Title: Arhgap24 (Rho GTPase-activating protein 24) in Rattus norvegicus [Q5U2Z7]

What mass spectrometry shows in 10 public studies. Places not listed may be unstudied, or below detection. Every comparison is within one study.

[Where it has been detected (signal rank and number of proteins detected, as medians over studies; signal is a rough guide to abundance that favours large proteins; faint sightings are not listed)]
  kidney; no. 2100 of 6200 (4 studies, 1800 to 4300)
  glomerulus; no. 2500 of 6200 (1 study)
  kidney tubules; no. 2600 of 5900 (1 study)
  NR8383 cells; no. 3600 of 6000 (1 study)
  lung; no. 4900 of 7600 (2 studies, 3500 to 6200)
  neurointermediate lobe of pituitary; no. 5000 of 7800 (1 study)
  bone marrow mesenchymal stromal cells; no. 4900 of 7300 (1 study)

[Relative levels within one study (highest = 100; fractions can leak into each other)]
  kidney 100, lung 46

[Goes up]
  hippocampus of 8.5-month-old male rats; NHE6 knockout vs wild type: 1.4x (n=7)

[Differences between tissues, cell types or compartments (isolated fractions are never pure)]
  Rattus norvegicus; lung vs kidney: 2.3x lower (n=4)
  Rattus norvegicus; testis vs kidney: quantified only in kidney (n=4)